Mrpl50, mitochondrial ribosomal protein L50, Rattus norvegicus [D3ZYL4]

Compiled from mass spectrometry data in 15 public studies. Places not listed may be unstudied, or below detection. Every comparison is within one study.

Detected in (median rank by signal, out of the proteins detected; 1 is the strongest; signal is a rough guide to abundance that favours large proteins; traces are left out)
- left ventricle | no. 1600 of 5400 (1 study)
- cardiomyocytes | no. 1400 of 4000 (1 study)
- right ventricle | no. 1600 of 5300 (1 study)
- liver | no. 1600 of 4100 (3 studies, 1500 to 2200)
- heart | no. 1700 of 4400 (3 studies, 1400 to 3300)
- left atrium | no. 2200 of 5600 (1 study)
- right atrium | no. 2300 of 5700 (1 study)
- heart left ventricle | no. 1900 of 3100 (2 studies, 1800 to 1900)
- primitive heart tube | no. 3400 of 7100 (1 study)
- INS-1 cells | no. 2900 of 5000 (1 study)
- cortical neurons | no. 2900 of 4700 (1 study)
- neurointermediate lobe of pituitary | no. 4100 of 7800 (1 study)
- heart primordium | no. 4400 of 7200 (1 study)

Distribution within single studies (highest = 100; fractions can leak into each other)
- left ventricle 100, right ventricle 84, left atrium 56, right atrium 48

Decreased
- Tbx18 transduction vs GFP transduction, in neonatal rat ventricular myocytes in culture: 1.3× (n=5)

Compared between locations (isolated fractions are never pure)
- left atrium vs left ventricle, in heart tissue of rats: 1.8× lower (n=3)
- right atrium vs right ventricle, in heart tissue of rats: 1.8× lower (n=3)